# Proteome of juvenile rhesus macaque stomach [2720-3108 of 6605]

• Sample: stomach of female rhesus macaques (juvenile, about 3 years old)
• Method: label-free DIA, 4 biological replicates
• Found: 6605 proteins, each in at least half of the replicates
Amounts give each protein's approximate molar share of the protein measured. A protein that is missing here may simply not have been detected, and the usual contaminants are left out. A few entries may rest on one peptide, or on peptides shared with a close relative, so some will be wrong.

rank,id,protein,abundance (ppm),found in
2720,SH3GLB2,Endophilin-B2,14,4/4
2721,FBXO7,F-box only protein 7,14,4/4
2722,LOC695267,Supervillin,14,4/4
2723,VBP1,Prefoldin subunit 3,14,4/4
2724,RNF213,E3 ubiquitin-protein ligase RNF213,14,4/4
2725,ALG2,"Alpha-1,3/1,6-mannosyltransferase ALG2",14,4/4
2726,SYVN1,E3 ubiquitin-protein ligase synoviolin,14,4/4
2727,QSOX1,Sulfhydryl oxidase,14,4/4
2728,CPVL,Carboxypeptidase,14,4/4
2729,TMEM126B,Transmembrane protein 126B,14,4/4
2730,TMX4,Thioredoxin related transmembrane protein 4,14,4/4
2731,A0A0H4LFQ9,Immunglobulin light chain variable region,14,4/4
2732,INTS8,Integrator complex subunit 8,14,4/4
2733,EGK_03952,Tropomyosin alpha-3 chain,14,4/4
2734,HCFC1,Host cell factor 1,14,4/4
2735,A0A1D5RL12,,14,4/4
2736,EGK_11856,"Methylcrotonoyl-CoA carboxylase subunit alpha, mitochondrial",14,4/4
2737,PRPSAP1,Phosphoribosyl pyrophosphate synthase-associated protein 1,14,4/4
2738,EGK_10105,AP-1 complex subunit mu-2,14,4/4
2739,DKC1,H/ACA ribonucleoprotein complex subunit DKC1,14,4/4
2740,CAD,"Carbamoyl-phosphate synthetase 2, aspartate transcarbamylase, and dihydroorotase",14,4/4
2741,TMEM11,Transmembrane protein 11,14,4/4
2742,VPS18,Vacuolar protein sorting-associated protein 18 homolog,14,4/4
2743,SARS2,"Serine--tRNA ligase, mitochondrial",14,4/4
2744,ALDH1A3,Aldehyde dehydrogenase 1 family member A3,14,4/4
2745,OAS3,2'-5'-oligoadenylate synthase 3,14,4/4
2746,NDRG3,NDRG family member 3,14,4/4
2747,PRKAG1,5'-AMP-activated protein kinase subunit gamma-1,14,4/4
2748,CHD2,Chromodomain helicase DNA binding protein 2,14,4/4
2749,NUP43,Nucleoporin 43,14,4/4
2750,A0A1D5QED4,,14,4/4
2751,COA1,Cytochrome c oxidase assembly factor 1,14,4/4
2752,F7ADC4,,14,4/4
2753,CAPN8,calpain-2,14,4/4
2754,SELENOF,Selenoprotein F,14,4/4
2755,F7CR07,,14,4/4
2756,NUDT4,diphosphoinositol-polyphosphate diphosphatase,14,4/4
2757,CMC2,COX assembly mitochondrial protein,14,4/4
2758,F6W2W2,,14,4/4
2759,GNG10,Guanine nucleotide-binding protein subunit gamma,14,4/4
2760,A0A1D5QN08,,14,4/4
2761,NRDC,Nardilysin,14,4/4
2762,BCS1L,Mitochondrial chaperone BCS1,14,4/4
2763,ZNRD2,Sjoegren syndrome/scleroderma autoantigen 1,14,4/4
2764,GINS1,DNA replication complex GINS protein PSF1,14,4/4
2765,PTGIS,Prostacyclin synthase,14,4/4
2766,A0A1D5QBY4,,14,4/4
2767,CHMP4C,Charged multivesicular body protein 4C,14,4/4
2768,HAT1,Histone acetyltransferase type B catalytic subunit,14,4/4
2769,ACTR10,Actin-related protein 10,14,4/4
2770,EGK_08045,Arachidonate 15-lipoxygenase,14,4/4
2771,STK26,Serine/threonine-protein kinase 26,14,4/4
2772,GOLT1B,Golgi transport 1B,14,4/4
2773,SEPHS1,"Selenide, water dikinase 1",14,4/4
2774,A0A1D5R6B2,,14,4/4
2775,MRPS25,Small ribosomal subunit protein mS25,14,4/4
2776,A0A1D5QUX5,,14,4/4
2777,F7ERK5,,14,4/4
2778,UBFD1,Ubiquitin domain-containing protein UBFD1,14,4/4
2779,AFDN,Afadin,14,4/4
2780,NUDCD2,NudC domain-containing protein 2,14,4/4
2781,TBC1D8B,TBC1 domain family member 8B,14,4/4
2782,MAP3K20,Mitogen-activated protein kinase kinase kinase 20,14,4/4
2783,TMEM38B,Transmembrane protein 38B,14,4/4
2784,A0A1D5RAV0,,14,4/4
2785,LOC697670,Endosome/lysosome-associated apoptosis and autophagy regulator 1,14,4/4
2786,SERPINF1,Serpin family F member 1,14,4/4
2787,F6QUD5,,14,4/4
2788,F7ALL1,,14,4/4
2789,A0A1D5RFP2,,14,4/4
2790,AGRN,Agrin,14,4/4
2791,COQ3,"Ubiquinone biosynthesis O-methyltransferase, mitochondrial",14,4/4
2792,A0A1D5QNP8,,14,4/4
2793,D2HGDH,"D-2-hydroxyglutarate dehydrogenase, mitochondrial",14,4/4
2794,A0A1D5QPP4,,14,4/4
2795,NUBP2,"NUBP iron-sulfur cluster assembly factor 2, cytosolic",14,4/4
2796,EGK_02503,Lipid-binding serum glycoprotein N-terminal domain-containing protein,13,4/4
2797,HOOK3,Protein Hook homolog 3,13,4/4
2798,CYBB,NADPH oxidase 2,13,4/4
2799,RHEB,GTP-binding protein Rheb,13,4/4
2800,F7H0J5,,13,4/4
2801,APIP,Methylthioribulose-1-phosphate dehydratase,13,4/4
2802,RABL3,Rab-like protein 3,13,4/4
2803,BVES,Popeye domain-containing protein 1,13,3/4
2804,TAPBP,Tapasin,13,4/4
2805,AGO3,Protein argonaute-3,13,4/4
2806,NUP205,Nucleoporin 205,13,4/4
2807,ENDOD1,Endonuclease domain containing 1,13,4/4
2808,F7B2E3,,13,4/4
2809,BPNT2,"Golgi-resident adenosine 3',5'-bisphosphate 3'-phosphatase",13,4/4
2810,SF3A1,Splicing factor 3A subunit 1,13,4/4
2811,A0A1D5QEJ1,,13,4/4
2812,SNRNP40,U5 small nuclear ribonucleoprotein 40 kDa protein,13,4/4
2813,CWF19L1,CWF19-like protein 1,13,4/4
2814,EGK_13094,L-type amino acid transporter 1,13,4/4
2815,THTPA,Thiamine-triphosphatase,13,4/4
2816,MARK2,Serine/threonine-protein kinase MARK2,13,4/4
2817,GUCY1B1,Guanylate cyclase soluble subunit beta-1,13,4/4
2818,GUF1,GTP binding elongation factor GUF1,13,3/4
2819,A0A1D5QIY5,,13,4/4
2820,STK10,non-specific serine/threonine protein kinase,13,4/4
2821,F7HI13,,13,4/4
2822,EGK_18699,Mitochondrial peptide methionine sulfoxide reductase,13,4/4
2823,A0A1D5RK09,,13,4/4
2824,UXT,Protein UXT,13,3/4
2825,A0A1D5QQD8,,13,4/4
2826,A0A0H4LDQ5,Immunglobulin light chain variable region,13,2/4
2827,PKN1,Serine/threonine-protein kinase N1,13,4/4
2828,WASF3,Wiskott-Aldrich syndrome protein family member,13,4/4
2829,A0A1D5QUL6,,13,4/4
2830,LGALS17C,Galectin,13,4/4
2831,MRPL39,Large ribosomal subunit protein mL39,13,4/4
2832,SH3GLB1,Endophilin-B1,13,4/4
2833,VKORC1L1,vitamin-K-epoxide reductase (warfarin-sensitive),13,4/4
2834,A0A1D5RJS4,,13,4/4
2835,COG6,Conserved oligomeric Golgi complex subunit 6,13,4/4
2836,CELF2,CUGBP Elav-like family member 2,13,4/4
2837,A0A1D5QUD4,,13,4/4
2838,NUP93,Nuclear pore complex protein Nup93,13,4/4
2839,F6ZD52,,13,4/4
2840,CPEB2,Cytoplasmic polyadenylation element binding protein 2,13,4/4
2841,A0A1D5RL09,,13,4/4
2842,EGK_03638,LIM zinc-binding domain-containing protein,13,4/4
2843,CGN,Cingulin,13,4/4
2844,RPS6KA1,non-specific serine/threonine protein kinase,13,4/4
2845,MVD,Diphosphomevalonate decarboxylase,13,4/4
2846,MPZ,Myelin protein P0,13,4/4
2847,A0A1D5Q311,,13,4/4
2848,HSPB8,Heat shock protein beta-8,13,4/4
2849,UBE2L6,E2 ubiquitin-conjugating enzyme,13,4/4
2850,EIF2AK2,"Interferon-induced, double-stranded RNA-activated protein kinase",13,4/4
2851,IPO9,Importin 9,13,4/4
2852,EGK_20888,Cullin-4B,13,4/4
2853,GIPC1,GIPC PDZ domain containing family member 1,13,4/4
2854,F7FQQ0,,13,4/4
2855,FXR1,RNA-binding protein FXR1,13,4/4
2856,LANCL2,LanC-like protein 2,13,4/4
2857,FARP1,"FERM, ARHGEF and pleckstrin domain-containing protein 1",13,4/4
2858,A0A1D5RFU5,,13,4/4
2859,SRPRA,Signal recognition particle receptor subunit alpha,13,4/4
2860,A0A1D5R033,,13,4/4
2861,MAN2B2,Alpha-mannosidase,13,4/4
2862,IK,IK cytokine,13,4/4
2863,CCDC93,Coiled-coil domain-containing protein 93,13,4/4
2864,F6XLX1,,13,4/4
2865,F7BH08,,13,3/4
2866,ACSS3,"Acyl-CoA synthetase short-chain family member 3, mitochondrial",13,4/4
2867,ATG7,Ubiquitin-like modifier-activating enzyme ATG7,13,4/4
2868,RANBP1,Ran-specific GTPase-activating protein,13,4/4
2869,A0A1D5QWN5,Ig-like domain-containing protein,13,3/4
2870,RPE,Ribulose-phosphate 3-epimerase,13,4/4
2871,NDUFAF3,NADH dehydrogenase [ubiquinone] 1 alpha subcomplex assembly factor 3,13,4/4
2872,LNPK,Endoplasmic reticulum junction formation protein lunapark,13,4/4
2873,EGK_10000,Thyroid receptor-interacting protein 10,13,4/4
2874,SNAPIN,SNARE-associated protein Snapin,13,4/4
2875,APCS,Pentraxin family member,13,4/4
2876,F7ED82,,13,4/4
2877,APOC2,Apolipoprotein C-II,13,4/4
2878,ARHGAP17,Rho GTPase-activating protein 17,13,4/4
2879,SMYD5,Protein-lysine N-trimethyltransferase SMYD5,13,4/4
2880,A0A1D5QZU9,,13,4/4
2881,DUOX2,NAD(P)H oxidase (H2O2-forming),13,3/4
2882,RHOB,Rho-related GTP-binding protein RhoB,13,4/4
2883,EGK_17375,Kunitz-type protease inhibitor 1,13,4/4
2884,PLBD1,Phospholipase B-like,13,4/4
2885,EGK_07132,"39S ribosomal protein L41, mitochondrial",13,4/4
2886,PFDN1,Prefoldin subunit 1,13,4/4
2887,RAA1,Angiogenin,13,4/4
2888,ST6GALNAC1,"alpha-N-acetylgalactosaminide alpha-2,6-sialyltransferase",13,4/4
2889,GBA1,Glucosylceramidase,13,4/4
2890,A0A1D5QTZ1,,13,4/4
2891,PON2,Paraoxonase,13,4/4
2892,F7FXC0,,13,4/4
2893,KIFBP,Nucleolar RNA helicase 2,13,4/4
2894,RBM23,RNA binding motif protein 23,13,4/4
2895,RANBP2,E3 SUMO-protein ligase RanBP2,13,4/4
2896,EGK_14023,Nicotinamide phosphoribosyltransferase,13,4/4
2897,A0A1D5Q2E5,,13,4/4
2898,GTPBP1,GTP-binding protein 1,13,4/4
2899,PPP5C,Serine/threonine-protein phosphatase,13,4/4
2900,BPGM,Phosphoglycerate mutase,13,4/4
2901,PEX14,Peroxisomal membrane protein PEX14,13,4/4
2902,EFHD2,EF-hand domain family member D2,13,4/4
2903,ECI2,Delta(3)-Delta(2)-enoyl-CoA isomerase,13,4/4
2904,A0A1D5Q7L0,,13,4/4
2905,AP3S1,AP-3 complex subunit sigma-1,13,4/4
2906,OLFML3,Homeodomain interacting protein kinase 1,13,4/4
2907,CPQ,Carboxypeptidase Q,13,4/4
2908,MRPL44,Large ribosomal subunit protein mL44,13,4/4
2909,UBR4,Ubiquitin protein ligase E3 component n-recognin 4,13,4/4
2910,A0A1D5Q1W7,,13,4/4
2911,RAB23,Ras-related protein Rab-23,13,4/4
2912,PTGES2,Prostaglandin E synthase 2,13,4/4
2913,A0A1D5QWA3,,13,4/4
2914,A0A1D5Q211,,13,3/4
2915,A0A1D5Q335,,13,4/4
2916,A0A1D5Q547,,13,4/4
2917,CHMP4A,Transmembrane 9 superfamily member,13,4/4
2918,MMP7,Matrix metallopeptidase 7,13,4/4
2919,GAA,Lysosomal alpha-glucosidase,13,4/4
2920,SLC66A3,Solute carrier family 66 member 3,13,4/4
2921,F7HS46,,13,4/4
2922,EGK_03304,Complement C1s subcomponent,13,4/4
2923,CD55,Complement decay-accelerating factor,13,4/4
2924,LSM2,U6 snRNA-associated Sm-like protein LSm2,13,4/4
2925,H9FWY4,,13,4/4
2926,EGK_16822,HIT domain-containing protein,13,4/4
2927,EGK_14420,Receptor-interacting serine/threonine-protein kinase 1,12,4/4
2928,F6XVG6,,12,4/4
2929,A0A1D5QBC4,RNA-binding protein 3,12,4/4
2930,ERI3,ERI1 exoribonuclease 3,12,4/4
2931,C17orf61,Transmembrane protein 256,12,4/4
2932,SPATA20,Spermatogenesis-associated protein 20,12,4/4
2933,HIF1AN,Hypoxia-inducible factor 1-alpha inhibitor,12,4/4
2934,TGOLN2,Trans-golgi network protein 2,12,4/4
2935,DUSP23,Dual specificity protein phosphatase 23,12,4/4
2936,SLC33A1,Acetyl-coenzyme A transporter 1,12,4/4
2937,EIF2D,Eukaryotic translation initiation factor 2D,12,4/4
2938,A0A1D5Q3Y4,,12,4/4
2939,PODN,Podocan,12,4/4
2940,FMOD,Fibromodulin,12,4/4
2941,BCKDHB,3-methyl-2-oxobutanoate dehydrogenase (2-methylpropanoyl-transferring),12,4/4
2942,LOC695047,Regulator of solute carriers 1,12,4/4
2943,DNAJC19,Mitochondrial import inner membrane translocase subunit TIM14,12,4/4
2944,NAA35,"N-alpha-acetyltransferase 35, NatC auxiliary subunit",12,4/4
2945,F6QKR4,,12,4/4
2946,TIA1,TIA1 cytotoxic granule associated RNA binding protein,12,4/4
2947,FOLR2,Folate receptor beta,12,4/4
2948,PCYT1A,choline-phosphate cytidylyltransferase,12,4/4
2949,NHLRC2,NHL repeat-containing protein 2,12,4/4
2950,COQ6,"Ubiquinone biosynthesis monooxygenase COQ6, mitochondrial",12,4/4
2951,CFAP44,Cilia- and flagella-associated protein 44,12,4/4
2952,PTK7,Inactive tyrosine-protein kinase 7,12,4/4
2953,A0A1D5R774,,12,4/4
2954,DNAJA2,DnaJ homolog subfamily A member 2,12,4/4
2955,DCTPP1,dCTP pyrophosphatase 1,12,4/4
2956,F6YUM0,,12,4/4
2957,ITGB2,Integrin beta,12,4/4
2958,C14H11orf68,Basophilic leukemia-expressed protein Bles03,12,4/4
2959,GLS,glutaminase,12,4/4
2960,EDC4,Enhancer of mRNA-decapping protein 4,12,4/4
2961,RGN,Regucalcin,12,4/4
2962,SLC35E1,Solute carrier family 35 member E1,12,4/4
2963,USP7,Ubiquitin carboxyl-terminal hydrolase 7,12,4/4
2964,A0A1D5Q631,,12,4/4
2965,COMMD1,COMM domain-containing protein 1,12,4/4
2966,TAMM41,"Phosphatidate cytidylyltransferase, mitochondrial",12,4/4
2967,MRPL28,Large ribosomal subunit protein bL28m,12,4/4
2968,EPS8L3,Epidermal growth factor receptor kinase substrate 8-like protein 3,12,4/4
2969,EGK_03533,Glucoside xylosyltransferase 1,12,4/4
2970,HK3,Hexokinase-3,12,4/4
2971,HSPA13,Heat shock 70 kDa protein 13,12,4/4
2972,EGK_02864,Ig-like domain-containing protein,12,3/4
2973,PPP2R5A,Serine/threonine-protein phosphatase 2A 56 kDa regulatory subunit,12,4/4
2974,CANT1,Soluble calcium-activated nucleotidase 1,12,4/4
2975,TBCE,Tubulin-specific chaperone E,12,4/4
2976,EGK_18257,Cell cycle control protein,12,4/4
2977,TP53I11,Tumor protein p53-inducible protein 11,12,4/4
2978,A0A1D5QEC8,,12,4/4
2979,COX1,Cytochrome c oxidase subunit 1,12,4/4
2980,TMX3,Protein disulfide-isomerase TMX3,12,4/4
2981,GOLGA5,Golgin subfamily A member 5,12,4/4
2982,ITLN1,Intelectin 1,12,4/4
2983,RPIA,Ribose-5-phosphate isomerase,12,4/4
2984,XPO7,Exportin-7,12,4/4
2985,F7H5B5,,12,4/4
2986,EPB41L3,Erythrocyte membrane protein band 4.1 like 3,12,4/4
2987,F7HPR8,,12,4/4
2988,PATL1,Protein PAT1 homolog 1,12,4/4
2989,PFKFB2,"6-phosphofructo-2-kinase/fructose-2,6-bisphosphatase 2",12,4/4
2990,EGK_04169,Glycolipid transfer protein,12,4/4
2991,TMEM63A,Transmembrane protein 63A,12,4/4
2992,KYAT3,Kynurenine--oxoglutarate transaminase 3,12,4/4
2993,EGK_08981,Lethal giant larvae homologue 2 domain-containing protein,12,4/4
2994,EGK_06629,Nuclear pore complex protein Nup98-Nup96,12,4/4
2995,SORT1,Sortilin,12,4/4
2996,ELANE,"Elastase, neutrophil expressed",12,3/4
2997,EGK_16567,Microtubule-associated protein 1B,12,4/4
2998,A0A1D5R9F9,,12,4/4
2999,CCDC47,PAT complex subunit CCDC47,12,4/4
3000,A0A1D5RCC5,,12,4/4
3001,NFU1,"NFU1 iron-sulfur cluster scaffold homolog, mitochondrial",12,4/4
3002,TXNRD2,thioredoxin-disulfide reductase (NADPH),12,4/4
3003,EGK_11325,ADP-ribosylhydrolase ARH1,12,4/4
3004,EGK_16678,Stabilin-1,12,4/4
3005,EGK_06290,RRM domain-containing protein,12,4/4
3006,NECTIN2,Nectin cell adhesion molecule 2,12,4/4
3007,ACE,Angiotensin-converting enzyme,12,4/4
3008,SF3B6,Splicing factor 3B subunit 6,12,4/4
3009,EGK_04325,RILP-like protein 1,12,4/4
3010,MCFD2,"Multiple coagulation factor deficiency 2, ER cargo receptor complex subunit",12,4/4
3011,CNOT1,CCR4-NOT transcription complex subunit 1,12,4/4
3012,LMO7,LIM domain 7,12,4/4
3013,INA,Vimentin,12,4/4
3014,A0A1D5RB13,,12,4/4
3015,SGCE,Epsilon-sarcoglycan,12,4/4
3016,EPCAM,Epithelial cell adhesion molecule,12,4/4
3017,RNF114,E3 ubiquitin-protein ligase RNF114,12,4/4
3018,COG2,Conserved oligomeric Golgi complex subunit 2,12,4/4
3019,AUH,AU RNA binding methylglutaconyl-CoA hydratase,12,4/4
3020,TNPO3,Transportin-3,12,4/4
3021,F7C564,,12,4/4
3022,PRPF38A,Pre-mRNA-splicing factor 38A,12,4/4
3023,TRADD,Tumor necrosis factor receptor type 1-associated DEATH domain protein,12,4/4
3024,PEX11B,Peroxisomal biosis factor 11 beta,12,4/4
3025,EEA1,Early endosome antigen 1,12,4/4
3026,A0A1D5QGX4,,12,4/4
3027,BICD2,BICD cargo adaptor 2,12,4/4
3028,EGK_05656,Sulfotransferase,12,4/4
3029,GCLM,Glutamate--cysteine ligase regulatory subunit,12,4/4
3030,PRPF40A,Pre-mRNA-processing factor 40 homolog A,12,4/4
3031,A0A1D5REH6,,12,4/4
3032,PPM1G,protein-serine/threonine phosphatase,12,4/4
3033,MRPL20,Large ribosomal subunit protein bL20m,12,4/4
3034,KCNA3,Potassium voltage-gated channel subfamily A member 3,12,4/4
3035,STK24,Serine/threonine-protein kinase 24,12,4/4
3036,KLC4,Kinesin light chain,12,4/4
3037,F6SD50,,12,3/4
3038,A0A1D5R126,,12,4/4
3039,F7GSM0,,12,4/4
3040,EOGT,EGF domain-specific O-linked N-acetylglucosamine transferase,12,4/4
3041,F6U0I9,,12,4/4
3042,A0A1D5QTT0,,12,3/4
3043,YIPF4,Protein YIPF,12,4/4
3044,GTF2A1,Ral transcription factor IIA subunit 1,12,4/4
3045,F6W1J6,,12,4/4
3046,TIMM23,Mitochondrial import inner membrane translocase subunit TIM23,12,4/4
3047,A0A1D5RBR3,,12,4/4
3048,ATPAF2,ATP synthase mitochondrial F1 complex assembly factor 2,12,4/4
3049,ARFGAP2,ADP-ribosylation factor GTPase-activating protein 2,12,4/4
3050,EGK_11745,Anoctamin,12,4/4
3051,MRPL14,Large ribosomal subunit protein uL14m,12,4/4
3052,EGK_08732,Signal transducer and activator of transcription,12,4/4
3053,GRSF1,G-rich sequence factor 1,12,4/4
3054,ENO2,phosphopyruvate hydratase,12,4/4
3055,AMFR,Autocrine motility factor receptor,12,4/4
3056,F7HQM6,,12,4/4
3057,FAF2,FAS-associated factor 2,12,4/4
3058,UBLCP1,Ubiquitin-like domain-containing CTD phosphatase 1,12,4/4
3059,TMEM258,Dolichyl-diphosphooligosaccharide-protein glycosyltransferase subunit TMEM258,12,4/4
3060,Mamu-DPA1,MHC class II antigen,12,4/4
3061,VPS51,Vacuolar protein sorting-associated protein 51 homolog,12,4/4
3062,MRPS11,Small ribosomal subunit protein uS11m,12,4/4
3063,H9YVE1,,12,4/4
3064,A0A1D5R4U3,,12,4/4
3065,A0A1D5QTU2,,12,4/4
3066,A0A1D5Q477,,12,4/4
3067,SUPT4H1,Transcription elongation factor SPT4,12,4/4
3068,B3GNT7,Hexosyltransferase,12,4/4
3069,EGK_10612,VWFD domain-containing protein,12,4/4
3070,MRE11,Double-strand break repair protein,12,4/4
3071,STX5,Syntaxin-5,12,4/4
3072,RFC4,Replication factor C subunit 4,12,4/4
3073,F6X9Y3,,11,4/4
3074,SMARCE1,SWI/SNF-related matrix-associated actin-dependent regulator of chromatin subfamily E member 1,11,4/4
3075,APAF1,Apoptotic protease-activating factor 1,11,4/4
3076,SON,SON DNA and RNA binding protein,11,4/4
3077,PIGS,Phosphatidylinositol glycan anchor biosynthesis class S,11,4/4
3078,A0A1D5R9B5,,11,4/4
3079,A0A0H4LJP5,Immunglobulin light chain variable region,11,3/4
3080,A0A1D5QP93,,11,4/4
3081,A0A1D5RG16,,11,4/4
3082,RANBP3,Ran-binding protein 3,11,4/4
3083,DUT,Deoxyuridine 5'-triphosphate nucleotidohydrolase,11,4/4
3084,COMMD2,COMM domain containing 2,11,4/4
3085,ARFGEF2,ADP ribosylation factor guanine nucleotide exchange factor 2,11,4/4
3086,EGK_06896,Interleukin-18,11,4/4
3087,TNS3,Tensin 3,11,4/4
3088,RAVER1,Ribonucleoprotein PTB-binding 1,11,4/4
3089,CFH-L,Complement factor H-like protein,11,4/4
3090,Mamu-DRB,MHC class II antigen,11,4/4
3091,A0A1D5Q5I4,,11,4/4
3092,A0A1D5R6M4,,11,4/4
3093,F6XY31,,11,4/4
3094,TRAPPC1,Potassium voltage-gated channel subfamily A regulatory beta subunit 3,11,4/4
3095,F6SYR6,,11,4/4
3096,SH3KBP1,SH3 domain-containing kinase-binding protein 1,11,4/4
3097,EIF2B1,Translation initiation factor eIF2B subunit alpha,11,4/4
3098,EGK_04242,Serine/threonine-protein kinase TAO3,11,4/4
3099,RWDD4,RWD domain containing 4,11,4/4
3100,PAWR,Pro-apoptotic WT1 regulator,11,4/4
3101,HMBS,Porphobilinogen deaminase,11,4/4
3102,ICMT,Protein-S-isoprenylcysteine O-methyltransferase,11,4/4
3103,F6RJP2,,11,4/4
3104,A0A1D5QL73,,11,4/4
3105,CDC42BPB,Serine/threonine-protein kinase MRCK beta,11,4/4
3106,GUK1,Guanylate kinase,11,4/4
3107,MRPL1,Large ribosomal subunit protein uL1m,11,4/4
3108,DPY19L1,Dpy-19 like C-mannosyltransferase 1,11,4/4